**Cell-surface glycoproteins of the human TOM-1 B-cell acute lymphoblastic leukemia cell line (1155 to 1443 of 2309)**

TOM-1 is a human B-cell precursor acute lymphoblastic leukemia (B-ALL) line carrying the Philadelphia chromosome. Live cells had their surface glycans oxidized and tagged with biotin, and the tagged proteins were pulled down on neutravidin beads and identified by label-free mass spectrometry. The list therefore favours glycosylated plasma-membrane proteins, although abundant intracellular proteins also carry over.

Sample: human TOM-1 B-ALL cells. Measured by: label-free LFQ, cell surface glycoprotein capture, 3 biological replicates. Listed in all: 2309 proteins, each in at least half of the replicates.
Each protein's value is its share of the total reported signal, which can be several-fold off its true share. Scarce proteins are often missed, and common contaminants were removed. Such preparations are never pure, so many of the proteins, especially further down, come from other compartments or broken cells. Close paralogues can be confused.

1155. TRNT1 [45 ppm, seen in 2 of 3]
1156. SEPTIN7 [45 ppm]
1157. DNASE1L1 [45 ppm]
1158. EIF2S3/EIF2S3B [45 ppm]
1159. CLEC2B [45 ppm]
1160. AASS [45 ppm]
1161. B3GAT3 [45 ppm]
1162. ERGIC3 [45 ppm]
1163. SRP72 [45 ppm]
1164. RPS28 [45 ppm]
1165. TUBB8 [45 ppm, seen in 2 of 3]
1166. ARL8B [44 ppm]
1167. SNRPB/SNRPN [44 ppm]
1168. XPO7 [44 ppm]
1169. MAT2A [44 ppm]
1170. NRAS/HRAS [44 ppm]
1171. GPD2 [44 ppm]
1172. NUP188 [43 ppm]
1173. U2AF1 [43 ppm]
1174. PTCD3 [43 ppm]
1175. SMARCC2 [43 ppm]
1176. VPS4B [43 ppm]
1177. GMPS [43 ppm]
1178. NARS1 [43 ppm]
1179. PSMD11 [43 ppm]
1180. TGOLN2 [43 ppm]
1181. NUP155 [43 ppm]
1182. GOLM2 [43 ppm]
1183. HSDL1 [42 ppm]
1184. COQ8A [42 ppm]
1185. NOC3L [42 ppm]
1186. ARPC1B [42 ppm]
1187. VPS35 [42 ppm]
1188. SMARCC1 [42 ppm]
1189. RNASET2 [42 ppm]
1190. SNRPA [42 ppm]
1191. PNN [42 ppm]
1192. MTA1 [42 ppm]
1193. TNPO2 [42 ppm, seen in 2 of 3]
1194. EIF2S2 [42 ppm]
1195. FHL1 [42 ppm]
1196. PTGER4 [42 ppm, seen in 2 of 3]
1197. PCYOX1 [42 ppm]
1198. ERP44 [42 ppm]
1199. GBF1 [42 ppm]
1200. DDB1 [42 ppm]
1201. ARFGEF1 [42 ppm]
1202. ACAD9 [41 ppm]
1203. DDX20 [41 ppm]
1204. AGPAT5 [41 ppm]
1205. TARDBP [41 ppm]
1206. DDX6 [41 ppm]
1207. UTP20 [41 ppm]
1208. RARS2 [41 ppm]
1209. EFHD2 [41 ppm]
1210. NDUFA12 [41 ppm]
1211. BUB3 [41 ppm]
1212. MTHFD1L [40 ppm]
1213. LAP3 [40 ppm]
1214. CSNK2A3/CSNK2A1 [40 ppm]
1215. MBOAT7 [40 ppm]
1216. FTL [40 ppm]
1217. KTN1 [40 ppm]
1218. NLN [40 ppm]
1219. ABI1 [40 ppm]
1220. BCS1L [40 ppm]
1221. AKAP8L [40 ppm]
1222. PRP4K [40 ppm]
1223. SPCS2 [40 ppm]
1224. ERGIC2 [40 ppm]
1225. PIK3AP1 [40 ppm]
1226. EIF4G1 [40 ppm]
1227. ARGLU1 [40 ppm]
1228. SEPTIN6 [40 ppm]
1229. MYCBP2 [40 ppm]
1230. UMPS [39 ppm]
1231. ECPAS [39 ppm]
1232. COX6A1 [39 ppm]
1233. PGD [39 ppm]
1234. NPR1 [39 ppm]
1235. HAX1 [39 ppm]
1236. G6PD [39 ppm, seen in 2 of 3]
1237. NDUFA5 [39 ppm]
1238. FCMR [39 ppm]
1239. CBX3 [39 ppm]
1240. MAP2K3 [39 ppm]
1241. NDUFA6 [39 ppm]
1242. TUBGCP2 [39 ppm]
1243. ITGB5 [38 ppm]
1244. CNPY3 [38 ppm]
1245. CYB5B [38 ppm]
1246. MRPL13 [38 ppm]
1247. CPD [38 ppm]
1248. PRPF31 [38 ppm]
1249. SIN3A [38 ppm]
1250. ATP6V1H [38 ppm]
1251. GNL2 [38 ppm]
1252. SIGIRR [38 ppm]
1253. TMX3 [38 ppm]
1254. PYCR2 [38 ppm]
1255. DHCR7 [37 ppm]
1256. ACSL3 [37 ppm]
1257. WASHC4 [37 ppm]
1258. TMEM87A [37 ppm]
1259. BAZ1A [37 ppm]
1260. DYNLL1 [37 ppm]
1261. CLPX [37 ppm]
1262. PSMD6 [37 ppm]
1263. NUP160 [37 ppm]
1264. WARS1 [37 ppm]
1265. BCLAF1 [36 ppm]
1266. MAP4 [36 ppm]
1267. ATXN10 [36 ppm]
1268. MRPL15 [36 ppm]
1269. NASP [36 ppm]
1270. SUCLG1 [36 ppm]
1271. DBT [36 ppm]
1272. SF3A3 [36 ppm]
1273. FXR1 [36 ppm]
1274. TBXAS1 [36 ppm]
1275. SLC1A3 [36 ppm]
1276. ACOX1 [36 ppm]
1277. NIBAN1 [36 ppm]
1278. NHP2 [36 ppm]
1279. STAG2 [36 ppm]
1280. MMS19 [36 ppm]
1281. FADS2 [36 ppm]
1282. MT-CO3 [36 ppm, seen in 2 of 3]
1283. SART3 [36 ppm]
1284. SNU13 [35 ppm]
1285. RPA1 [35 ppm]
1286. DNM1L [35 ppm]
1287. LIG3 [35 ppm]
1288. PMPCB [35 ppm]
1289. G3BP1 [35 ppm]
1290. ATL3 [35 ppm]
1291. SEL1L [35 ppm]
1292. RRAS2 [35 ppm]
1293. TRIP13 [35 ppm]
1294. H2AZ2/H2AZ1 [35 ppm, seen in 2 of 3]
1295. ACTR1A [35 ppm]
1296. SLC9A7 [35 ppm]
1297. ITM2C [35 ppm, seen in 2 of 3]
1298. ATP2B1 [35 ppm]
1299. KIF5B [35 ppm]
1300. STX4 [35 ppm]
1301. RAB13 [35 ppm]
1302. MRPS35 [35 ppm]
1303. EFNA1 [35 ppm]
1304. SUCLA2 [34 ppm]
1305. VAMP5 [34 ppm, seen in 2 of 3]
1306. PPP1CB [34 ppm]
1307. TIMM50 [34 ppm]
1308. LANCL1 [34 ppm]
1309. MRPL4 [34 ppm]
1310. PDHA1 [34 ppm]
1311. POLD3 [34 ppm]
1312. TAGLN2 [34 ppm]
1313. CCAR1 [34 ppm]
1314. SLC25A24 [34 ppm]
1315. SUPT5H [34 ppm]
1316. ARID2 [34 ppm]
1317. COPE [34 ppm, seen in 2 of 3]
1318. HK2 [34 ppm]
1319. TPM3 [34 ppm]
1320. PIGT [34 ppm]
1321. LRRFIP1 [34 ppm]
1322. EVI2A [34 ppm, seen in 2 of 3]
1323. MTDH [34 ppm]
1324. CDC37 [33 ppm]
1325. COX15 [33 ppm]
1326. ADGRL1 [33 ppm]
1327. PTPRJ [33 ppm]
1328. TRABD [33 ppm]
1329. ARHGAP45 [33 ppm]
1330. DBN1 [33 ppm]
1331. ANKH [33 ppm]
1332. RAB21 [33 ppm]
1333. TCIRG1 [33 ppm]
1334. FCGRT [33 ppm]
1335. RFC2 [33 ppm]
1336. FKBP2 [33 ppm]
1337. HMGB2 [33 ppm]
1338. MRPL24 [33 ppm]
1339. PSMD1 [33 ppm]
1340. SPTLC2 [33 ppm]
1341. MARCKSL1 [33 ppm]
1342. VAPA [32 ppm]
1343. IL7R [32 ppm]
1344. WASF2 [32 ppm]
1345. TOMM40 [32 ppm, seen in 2 of 3]
1346. MRPL3 [32 ppm]
1347. IDH3B [32 ppm]
1348. USO1 [32 ppm]
1349. SLC35B2 [32 ppm]
1350. HEXA [32 ppm]
1351. NIPSNAP3A [32 ppm]
1352. POGLUT3 [32 ppm]
1353. TBXA2R [32 ppm]
1354. POGLUT1 [32 ppm]
1355. SAR1A [32 ppm]
1356. POLRMT [32 ppm]
1357. RAB8A [32 ppm]
1358. ANXA7 [32 ppm]
1359. TM7SF3 [32 ppm]
1360. RFC4 [32 ppm]
1361. HMOX2 [31 ppm]
1362. SEPTIN2 [31 ppm]
1363. G3BP2 [31 ppm]
1364. ORAI3 [31 ppm]
1365. PRKAA1 [31 ppm]
1366. NDUFV2 [31 ppm]
1367. AP3M1 [31 ppm]
1368. ABHD12 [31 ppm]
1369. CLN6 [31 ppm]
1370. ARHGEF1 [31 ppm]
1371. SKIC2 [31 ppm]
1372. ATP6AP1 [31 ppm]
1373. TYK2 [31 ppm]
1374. BCR [31 ppm]
1375. TM9SF4 [31 ppm]
1376. AURKB [31 ppm]
1377. ELOB [31 ppm]
1378. CAPZA2 [31 ppm, seen in 2 of 3]
1379. PSMD13 [31 ppm]
1380. RECQL [31 ppm]
1381. BPNT2 [31 ppm]
1382. ATRNL1 [31 ppm]
1383. DNMT1 [30 ppm]
1384. CERS2 [30 ppm]
1385. YWHAB [30 ppm]
1386. MRPS7 [30 ppm]
1387. CD59 [30 ppm, seen in 2 of 3]
1388. FASTKD5 [30 ppm]
1389. ATRN [30 ppm]
1390. COL11A1 [30 ppm]
1391. ECI1 [30 ppm]
1392. RPS25 [30 ppm]
1393. ACIN1 [30 ppm]
1394. PARK7 [30 ppm]
1395. PITRM1 [30 ppm]
1396. EIF3L [30 ppm]
1397. EIF2AK2 [30 ppm]
1398. H2BC21/H2BC3/H2BC17/… [30 ppm]
1399. LGALS8 [30 ppm]
1400. HNRNPH2 [30 ppm]
1401. CUL4A [30 ppm]
1402. BCAP31 [30 ppm]
1403. RAB3GAP2 [30 ppm]
1404. SFXN4 [30 ppm]
1405. AIFM1 [30 ppm]
1406. SF3A1 [30 ppm]
1407. LMNB2 [30 ppm]
1408. ZW10 [30 ppm]
1409. KCNQ5 [29 ppm]
1410. TPP2 [29 ppm]
1411. MDN1 [29 ppm]
1412. THEM6 [29 ppm]
1413. NDUFB9 [29 ppm]
1414. GCDH [29 ppm]
1415. FUS [29 ppm]
1416. TRAM1 [29 ppm]
1417. PCYOX1L [29 ppm]
1418. CSDE1 [29 ppm]
1419. PLSCR1 [29 ppm]
1420. CD84 [29 ppm, seen in 2 of 3]
1421. ELFN1 [29 ppm]
1422. MRPL21 [29 ppm]
1423. ZMPSTE24 [29 ppm]
1424. SDF4 [29 ppm]
1425. MRPS34 [29 ppm]
1426. PSMA5 [29 ppm]
1427. GPX4 [29 ppm]
1428. RASGRP2 [29 ppm]
1429. PPP6R1 [28 ppm]
1430. ACP1 [28 ppm]
1431. TELO2 [28 ppm]
1432. TNFRSF1A [28 ppm]
1433. HSD17B11 [28 ppm]
1434. RAB9A [28 ppm]
1435. CYRIB [28 ppm]
1436. USP10 [28 ppm]
1437. OLA1 [28 ppm]
1438. SELL [28 ppm]
1439. SNRPG/SNRPGP15 [28 ppm]
1440. RIF1 [28 ppm]
1441. PDHX [28 ppm]
1442. MEAK7 [28 ppm]
1443. CPSF7 [28 ppm]